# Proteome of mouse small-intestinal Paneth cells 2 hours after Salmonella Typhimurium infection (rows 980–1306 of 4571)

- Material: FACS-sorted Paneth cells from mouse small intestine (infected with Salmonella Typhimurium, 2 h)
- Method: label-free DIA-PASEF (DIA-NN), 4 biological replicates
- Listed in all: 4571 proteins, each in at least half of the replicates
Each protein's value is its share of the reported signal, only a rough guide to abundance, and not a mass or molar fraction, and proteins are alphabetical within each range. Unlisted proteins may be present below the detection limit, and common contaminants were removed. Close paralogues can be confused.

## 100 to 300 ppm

| gene | description |
| --- | --- |
| Acads | Short-chain specific acyl-CoA dehydrogenase, mitochondrial |
| Adsl | Adenylosuccinate lyase |
| Ago2 | Protein argonaute-2 |
| Ahcyl2 | Putative adenosylhomocysteinase 3 |
| Aimp2 | Aminoacyl tRNA synthase complex-interacting multifunctional protein 2 |
| Amt | Aminomethyltransferase, mitochondrial |
| Ap1m2 | AP-1 complex subunit mu-2 |
| Ap3b1 | AP-3 complex subunit beta-1 |
| Ap3s1 | AP-3 complex subunit sigma-1 |
| Api5 | Apoptosis inhibitor 5 |
| Arl6ip5 | PRA1 family protein 3 |
| Arpin | Arpin |
| Atp6v1g1 | V-type proton ATPase subunit G 1 |
| B4galnt2 | Beta-1,4 N-acetylgalactosaminyltransferase 2 |
| Bcas1 | Breast carcinoma-amplified sequence 1 homolog |
| Bola2 | BolA-like protein 2 |
| Bzw1 | eIF5-mimic protein 2 |
| Cacybp | Calcyclin-binding protein |
| Cad | Multifunctional protein CAD |
| Cars1 | Cysteine--tRNA ligase, cytoplasmic |
| Casp6 | Caspase-6 |
| Cbx1 | Chromobox protein homolog 1 |
| Celf1 | CUGBP Elav-like family member 1 |
| Chmp6 | Charged multivesicular body protein 6 |
| Clint1 | Clathrin interactor 1 |
| Clptm1l | Lipid scramblase CLPTM1L |
| Copz2 | Coatomer subunit zeta-2 |
| Cox17 | Cytochrome c oxidase copper chaperone |
| Cpne3 | Copine-3 |
| Ctsc | Dipeptidyl peptidase 1 |
| Ctsz | Cathepsin Z |
| Cttn | Src substrate cortactin |
| Cyp20a1 | Cytochrome P450 20A1 |
| Dbnl | Drebrin-like protein |
| Dbt | Lipoamide acyltransferase component of branched-chain alpha-keto acid dehydrogenase complex, mitochondrial |
| Dctn2 | Dynactin subunit 2 |
| Denr | Density-regulated protein |
| Dhrs4 | Dehydrogenase/reductase SDR family member 4 |
| Dnpep | Aspartyl aminopeptidase |
| Drg1 | Developmentally-regulated GTP-binding protein 1 |
| Ebp | 3-beta-hydroxysteroid-Delta(8),Delta(7)-isomerase |
| Edf1 | Endothelial differentiation-related factor 1 |
| Eif1ax | Eukaryotic translation initiation factor 1A, X-chromosomal |
| Eif2b4 | Translation initiation factor eIF2B subunit delta |
| Eif2b5 | Translation initiation factor eIF2B subunit epsilon |
| Eml4 | Echinoderm microtubule-associated protein-like 4 |
| Ero1a | ERO1-like protein alpha |
| Fabp5 | Fatty acid-binding protein 5 |
| Faf2 | FAS-associated factor 2 |
| Fam114a1 | Protein Noxp20 |
| Galk2 | N-acetylgalactosamine kinase |
| Glrx3 | Glutaredoxin-3 |
| Gnai2 | Guanine nucleotide-binding protein G(i) subunit alpha-2 |
| Golga4 | Golgin subfamily A member 4 |
| Golga5 | Golgin subfamily A member 5 |
| Gosr1 | Golgi SNAP receptor complex member 1 |
| Got1 | Aspartate aminotransferase, cytoplasmic |
| Hars2 | Histidine--tRNA ligase, mitochondrial |
| Hnrnph2 | Heterogeneous nuclear ribonucleoprotein H2 |
| Hsd17b10 | 3-hydroxyacyl-CoA dehydrogenase type-2 |
| Hsph1 | Heat shock protein 105 kDa |
| Idh3g | Isocitrate dehydrogenase [NAD] subunit gamma 1, mitochondrial |
| Ipo7 | Importin-7 |
| Ivd | Isovaleryl-CoA dehydrogenase, mitochondrial |
| Kctd12 | BTB/POZ domain-containing protein KCTD12 |
| Klc2 | Kinesin light chain 2 |
| Klk1 | Kallikrein-1 |
| Lrba | Lipopolysaccharide-responsive and beige-like anchor protein |
| Map2k2 | Dual specificity mitogen-activated protein kinase kinase 2 |
| Mapk13 | Mitogen-activated protein kinase 13 |
| Mapre1 | Microtubule-associated protein RP/EB family member 1 |
| Matr3 | Matrin-3 |
| Mcat | Malonyl-CoA-acyl carrier protein transacylase, mitochondrial |
| Mia2 | Melanoma inhibitory activity protein 2 |
| Mlph | Melanophilin |
| Mpi | Mannose-6-phosphate isomerase |
| Mri1 | Methylthioribose-1-phosphate isomerase |
| Mthfd2 | Bifunctional methylenetetrahydrofolate dehydrogenase/cyclohydrolase, mitochondrial |
| Mybbp1a | Myb-binding protein 1A |
| Nampt | Nicotinamide phosphoribosyltransferase |
| Ndufc2 | NADH dehydrogenase [ubiquinone] 1 subunit C2 |
| Ndufs2 | NADH dehydrogenase [ubiquinone] iron-sulfur protein 2, mitochondrial |
| Necap2 | Adaptin ear-binding coat-associated protein 2 |
| Nt5c3a | Cytosolic 5'-nucleotidase 3A |
| Olfm4 | Olfactomedin-4 |
| Os9 | Protein OS-9 |
| Otub1 | Ubiquitin thioesterase OTUB1 |
| P01878 | Ig alpha chain C region |
| Pacsin2 | Protein kinase C and casein kinase substrate in neurons protein 2 |
| Pafah1b1 | Platelet-activating factor acetylhydrolase IB subunit beta |
| Pak2 | Serine/threonine-protein kinase PAK 2 |
| Papss1 | Bifunctional 3'-phosphoadenosine 5'-phosphosulfate synthase 1 |
| Pbld2 | Phenazine biosynthesis-like domain-containing protein 2 |
| Pcca | Propionyl-CoA carboxylase alpha chain, mitochondrial |
| Pck2 | Phosphoenolpyruvate carboxykinase [GTP], mitochondrial |
| Pcyox1l | Prenylcysteine oxidase 1-like |
| Pdlim5 | PDZ and LIM domain protein 5 |
| Pgm1 | Phosphoglucomutase-1 |
| Pgp | Glycerol-3-phosphate phosphatase |
| Pls1 | Plastin-1 |
| Polr1b | DNA-directed RNA polymerase I subunit RPA2 |
| Ppm1a | Protein phosphatase 1A |
| Ppp1ca | Serine/threonine-protein phosphatase PP1-alpha catalytic subunit |
| Ppp1cb | Serine/threonine-protein phosphatase PP1-beta catalytic subunit |
| Prorsd1 | Prolyl-tRNA synthetase associated domain-containing protein 1 |
| Prpf8 | Pre-mRNA-processing-splicing factor 8 |
| Psma4 | Proteasome subunit alpha type-4 |
| Psma6 | Proteasome subunit alpha type-6 |
| Psmb6 | Proteasome subunit beta type-6 |
| Psmc4 | 26S proteasome regulatory subunit 6B |
| Psmd12 | 26S proteasome non-ATPase regulatory subunit 12 |
| Psmd2 | 26S proteasome non-ATPase regulatory subunit 2 |
| Psmd4 | 26S proteasome non-ATPase regulatory subunit 4 |
| Psmd6 | 26S proteasome non-ATPase regulatory subunit 6 |
| Psmd7 | 26S proteasome non-ATPase regulatory subunit 7 |
| Ptgr2 | Prostaglandin reductase 2 |
| Pura | Transcriptional activator protein Pur-alpha |
| Pycr1 | Pyrroline-5-carboxylate reductase 1, mitochondrial |
| Ralb | Ras-related protein Ral-B |
| Raly | RNA-binding protein Raly |
| Rap1a | Ras-related protein Rap-1A |
| Rbbp7 | Histone-binding protein RBBP7 |
| Rbm39 | RNA-binding protein 39 |
| Rsl1d1 | Ribosomal L1 domain-containing protein 1 |
| RTRAF | RNA transcription, translation and transport factor protein |
| Scaf8 | SR-related and CTD-associated factor 8 |
| Scfd2 | Sec1 family domain-containing protein 2 |
| Scp2 | Sterol carrier protein 2 |
| Sct | Secretin |
| Sec14l2 | SEC14-like protein 2 |
| Sec16a | Protein transport protein Sec16A |
| Sec63 | Translocation protein SEC63 homolog |
| Selenbp1 | Methanethiol oxidase |
| Sf1 | Splicing factor 1 |
| Shmt2 | Serine hydroxymethyltransferase, mitochondrial |
| Skic8 | Superkiller complex protein 8 |
| Slc25a11 | Mitochondrial 2-oxoglutarate/malate carrier protein |
| Slc33a1 | Acetyl-coenzyme A transporter 1 |
| Smarca5 | SWI/SNF-related matrix-associated actin-dependent regulator of chromatin subfamily A member 5 |
| Snrpa1 | U2 small nuclear ribonucleoprotein A' |
| Spink4 | Serine protease inhibitor Kazal-type 4 |
| Sqor | Sulfide:quinone oxidoreductase, mitochondrial |
| Sra1 | Steroid receptor RNA activator 1 |
| Srrm2 | Serine/arginine repetitive matrix protein 2 |
| Srrt | Serrate RNA effector molecule homolog |
| Strap | Serine-threonine kinase receptor-associated protein |
| Sult1d1 | Sulfotransferase 1 family member D1 |
| Sumo3 | Small ubiquitin-related modifier 3 |
| Tbl2 | Transducin beta-like protein 2 |
| Timm8a1 | Mitochondrial import inner membrane translocase subunit Tim8 A |
| Tkfc | Triokinase/FMN cyclase |
| Tma7 | Translation machinery-associated protein 7 |
| Tmco1 | Calcium load-activated calcium channel |
| Tmem109 | Voltage-gated monoatomic cation channel TMEM109 |
| Tomm5 | Mitochondrial import receptor subunit TOM5 homolog |
| Tpr | Nucleoprotein TPR |
| Trim25 | E3 ubiquitin/ISG15 ligase TRIM25 |
| Trip4 | Activating signal cointegrator 1 |
| Ttc39a | Tetratricopeptide repeat protein 39A |
| Tvp23b | Golgi apparatus membrane protein TVP23 homolog B |
| Ube2k | Ubiquitin-conjugating enzyme E2 K |
| Ube2m | NEDD8-conjugating enzyme Ubc12 |
| Uchl3 | Ubiquitin carboxyl-terminal hydrolase isozyme L3 |
| Ufsp2 | Ufm1-specific protease 2 |
| Upf1 | Regulator of nonsense transcripts 1 |
| Vapb | Vesicle-associated membrane protein-associated protein B |
| Vps25 | Vacuolar protein-sorting-associated protein 25 |
| Vps29 | Vacuolar protein sorting-associated protein 29 |

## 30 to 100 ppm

| gene | protein name |
| --- | --- |
| Acaa1a | 3-ketoacyl-CoA thiolase A, peroxisomal |
| Acyp1 | Acylphosphatase-1 |
| Ahsa1 | Activator of 90 kDa heat shock protein ATPase homolog 1 |
| Aldh1l1 | Cytosolic 10-formyltetrahydrofolate dehydrogenase |
| Ampd2 | AMP deaminase 2 |
| Ampd3 | AMP deaminase 3 |
| Apeh | Acylamino-acid-releasing enzyme |
| Apoo | MICOS complex subunit Mic26 |
| Arfip2 | Arfaptin-2 |
| Asah1 | Acid ceramidase |
| Atl2 | Atlastin-2 |
| Atp5mk | ATP synthase F(0) complex subunit k, mitochondrial |
| Bclaf1 | Bcl-2-associated transcription factor 1 |
| Bet1 | BET1 homolog |
| Blvra | Biliverdin reductase A |
| Bsg | Basigin |
| C1galt1 | Glycoprotein-N-acetylgalactosamine 3-beta-galactosyltransferase 1 |
| Ca8 | Carbonic anhydrase-related protein |
| Capns1 | Calpain small subunit 1 |
| Cast | Calpastatin |
| Ccdc25 | Coiled-coil domain-containing protein 25 |
| Cck | Cholecystokinin |
| Cept1 | Choline/ethanolaminephosphotransferase 1 |
| Cfdp1 | Craniofacial development protein 1 |
| Cgref1 | Cell growth regulator with EF hand domain protein 1 |
| Chtop | Chromatin target of PRMT1 protein |
| Cisd2 | CDGSH iron-sulfur domain-containing protein 2 |
| Ckb | Creatine kinase B-type |
| Clic4 | Chloride intracellular channel protein 4 |
| Comt | Catechol O-methyltransferase |
| Cops4 | COP9 signalosome complex subunit 4 |
| Cops6 | COP9 signalosome complex subunit 6 |
| Cse1l | Exportin-2 |
| Cux1 | Protein CASP |
| Ddb1 | DNA damage-binding protein 1 |
| Ddt | D-dopachrome decarboxylase |
| Ddx19a | ATP-dependent RNA helicase DDX19A |
| Ddx6 | Probable ATP-dependent RNA helicase DDX6 |
| Decr1 | 2,4-dienoyl-CoA reductase [(3E)-enoyl-CoA-producing], mitochondrial |
| Derl1 | Derlin-1 |
| Dnajc10 | DnaJ homolog subfamily C member 10 |
| Dpm1 | Dolichol-phosphate mannosyltransferase subunit 1 |
| Dsg2 | Desmoglein-2 |
| Dync1i2 | Cytoplasmic dynein 1 intermediate chain 2 |
| Epb41l3 | Band 4.1-like protein 3 |
| Ephb3 | Ephrin type-B receptor 3 |
| Erap1 | Endoplasmic reticulum aminopeptidase 1 |
| Ern2 | Serine/threonine-protein kinase/endoribonuclease IRE2 |
| Etfdh | Electron transfer flavoprotein-ubiquinone oxidoreductase, mitochondrial |
| Flnb | Filamin-B |
| Galm | Galactose mutarotase |
| Gart | Trifunctional purine biosynthetic protein adenosine-3 |
| Gcn1 | Stalled ribosome sensor GCN1 |
| Gna13 | Guanine nucleotide-binding protein subunit alpha-13 |
| Gnai3 | Guanine nucleotide-binding protein G(i) subunit alpha-3 |
| Gng12 | Guanine nucleotide-binding protein G(I)/G(S)/G(O) subunit gamma-12 |
| Gnpnat1 | Glucosamine 6-phosphate N-acetyltransferase |
| Golga1 | Golgin subfamily A member 1 |
| Golga2 | Golgin subfamily A member 2 |
| Golph3l | Golgi phosphoprotein 3-like |
| Got2 | Aspartate aminotransferase, mitochondrial |
| Hacd3 | Very-long-chain (3R)-3-hydroxyacyl-CoA dehydratase 3 |
| Hibch | 3-hydroxyisobutyryl-CoA hydrolase, mitochondrial |
| Hmgcs1 | Hydroxymethylglutaryl-CoA synthase, cytoplasmic |
| Hnrnpll | Heterogeneous nuclear ribonucleoprotein L-like |
| Hnrnpul1 | Heterogeneous nuclear ribonucleoprotein U-like protein 1 |
| Hook1 | Protein Hook homolog 1 |
| Hpcal1 | Hippocalcin-like protein 1 |
| Hspa1b/Hspa1a | Heat shock 70 kDa protein 1B |
| Iah1 | Isoamyl acetate-hydrolyzing esterase 1 homolog |
| Jup | Junction plakoglobin |
| Klc1 | Kinesin light chain 1 |
| Lamp1 | Lysosome-associated membrane glycoprotein 1 |
| Larp4b | La-related protein 4B |
| Lgmn | Legumain |
| Lin7c | Protein lin-7 homolog C |
| Mrpl12 | Large ribosomal subunit protein bL12m |
| Ndufa10 | NADH dehydrogenase [ubiquinone] 1 alpha subcomplex subunit 10, mitochondrial |
| Ndufa6 | NADH dehydrogenase [ubiquinone] 1 alpha subcomplex subunit 6 |
| Ndufa9 | NADH dehydrogenase [ubiquinone] 1 alpha subcomplex subunit 9, mitochondrial |
| Ndufb5 | NADH dehydrogenase [ubiquinone] 1 beta subcomplex subunit 5, mitochondrial |
| Ndufb8 | NADH dehydrogenase [ubiquinone] 1 beta subcomplex subunit 8, mitochondrial |
| Ndufs5 | NADH dehydrogenase [ubiquinone] iron-sulfur protein 5 |
| Ndufs8 | NADH dehydrogenase [ubiquinone] iron-sulfur protein 8, mitochondrial |
| Niban2 | Protein Niban 2 |
| Nolc1 | Nucleolar and coiled-body phosphoprotein 1 |
| Nudc | Nuclear migration protein nudC |
| Nudcd2 | NudC domain-containing protein 2 |
| Otc | Ornithine transcarbamylase, mitochondrial |
| Pafah1b3 | Platelet-activating factor acetylhydrolase IB subunit alpha1 |
| Pccb | Propionyl-CoA carboxylase beta chain, mitochondrial |
| Pcmt1 | Protein-L-isoaspartate(D-aspartate) O-methyltransferase |
| Pcnp | PEST proteolytic signal-containing nuclear protein |
| Pdcd5 | Programmed cell death protein 5 |
| Phpt1 | 14 kDa phosphohistidine phosphatase |
| Pkp2 | Plakophilin-2 |
| Pmpca | Mitochondrial-processing peptidase subunit alpha |
| Ppif | Peptidyl-prolyl cis-trans isomerase F, mitochondrial |
| Ppp3ca | Protein phosphatase 3 catalytic subunit alpha |
| Prkaca | cAMP-dependent protein kinase catalytic subunit alpha |
| Prkca | Protein kinase C alpha type |
| Prrc1 | Protein PRRC1 |
| Psma5 | Proteasome subunit alpha type-5 |
| Psmb1 | Proteasome subunit beta type-1 |
| Psmb2 | Proteasome subunit beta type-2 |
| Psmb7 | Proteasome subunit beta type-7 |
| Psmd13 | 26S proteasome non-ATPase regulatory subunit 13 |
| Pspc1 | Paraspeckle component 1 |
| Pycard | Apoptosis-associated speck-like protein containing a CARD |
| Qsox1 | Sulfhydryl oxidase 1 |
| Rae1 | mRNA export factor |
| Ranbp2 | E3 SUMO-protein ligase RanBP2 |
| Rangap1 | Ran GTPase-activating protein 1 |
| Rcc1 | Regulator of chromosome condensation |
| Rdh11 | Retinol dehydrogenase 11 |
| Rmdn3 | Regulator of microtubule dynamics protein 3 |
| Rnase4 | Ribonuclease 4 |
| Rprd1b | Regulation of nuclear pre-mRNA domain-containing protein 1B |
| Rufy1 | RUN and FYVE domain-containing protein 1 |
| Ruvbl1 | RuvB-like 1 |
| Safb2 | Scaffold attachment factor B2 |
| Scamp2 | Secretory carrier-associated membrane protein 2 |
| Sdhc | Succinate dehydrogenase cytochrome b560 subunit, mitochondrial |
| Sec23a | Protein transport protein Sec23A |
| Sephs1 | Selenide, water dikinase 1 |
| Sepsecs | O-phosphoseryl-tRNA(Sec) selenium transferase |
| Sf3a1 | Splicing factor 3A subunit 1 |
| Sf3b1 | Splicing factor 3B subunit 1 |
| Shmt1 | Serine hydroxymethyltransferase, cytosolic |
| Slc25a35 | Solute carrier family 25 member 35 |
| Smap | Small acidic protein |
| Snrnp200 | U5 small nuclear ribonucleoprotein 200 kDa helicase |
| Snrpb2 | U2 small nuclear ribonucleoprotein B'' |
| Sptan1 | Spectrin alpha chain, non-erythrocytic 1 |
| Srp19 | Signal recognition particle 19 kDa protein |
| Stx17 | Syntaxin-17 |
| Sucla2 | Succinate--CoA ligase [ADP-forming] subunit beta, mitochondrial |
| Tcea1 | Transcription elongation factor A protein 1 |
| Timm13 | Mitochondrial import inner membrane translocase subunit Tim13 |
| Tmed5 | Transmembrane emp24 domain-containing protein 5 |
| Tomm70 | Mitochondrial import receptor subunit TOM70 |
| Top1 | DNA topoisomerase 1 |
| Trabd | TraB domain-containing protein |
| Tubb2a | Tubulin beta-2A chain |
| Ube2d3 | Ubiquitin-conjugating enzyme E2 D3 |
| Ubfd1 | Ubiquitin domain-containing protein UBFD1 |
| Ugp2 | UTP--glucose-1-phosphate uridylyltransferase |
| Uqcrb | Cytochrome b-c1 complex subunit 7 |
| Uqcrq | Cytochrome b-c1 complex subunit 8 |
| Usp14 | Ubiquitin carboxyl-terminal hydrolase 14 |
| Vcl | Vinculin |
| Vdac2 | Non-selective voltage-gated ion channel VDAC2 |
| Vim | Vimentin |
| Vps35 | Vacuolar protein sorting-associated protein 35 |
| Vwa5a | von Willebrand factor A domain-containing protein 5A |
| Xdh | Xanthine dehydrogenase/oxidase |
| Xrn2 | 5'-3' exoribonuclease 2 |
| Ykt6 | Synaptobrevin homolog YKT6 |
| Zbp1 | Z-DNA-binding protein 1 |